== PIGR (Polymeric immunoglobulin receptor), Macaca mulatta ==

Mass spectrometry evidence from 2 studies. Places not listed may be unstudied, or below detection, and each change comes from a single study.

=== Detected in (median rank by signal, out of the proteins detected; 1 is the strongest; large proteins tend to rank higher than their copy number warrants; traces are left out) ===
• cecum | no. 140 of 6500 (1 study)
• duodenum | no. 180 of 5900 (1 study)
• stomach | no. 280 of 6600 (1 study)
• ileocecum | no. 260 of 5300 (1 study)
• thyroid gland | no. 960 of 5000 (1 study)
• lung | no. 1900 of 6200 (1 study)
• kidney | no. 2100 of 5900 (1 study)
• thymus | no. 3400 of 6800 (1 study)
• pituitary gland | no. 4900 of 7200 (1 study)

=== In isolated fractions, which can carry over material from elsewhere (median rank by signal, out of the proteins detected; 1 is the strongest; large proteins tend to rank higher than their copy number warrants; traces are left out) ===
• amniotic fluid, depleted of abundant proteins | no. 200 of 1300 (1 study)

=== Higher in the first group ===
• albumin-depleted amniotic fluid from pregnant rhesus macaques | gestation day 135 vs day 85 | 2.6x (n=7)
• albumin-depleted amniotic fluid from pregnant rhesus macaques | gestation day 135 vs day 110 | 1.9x (n=7)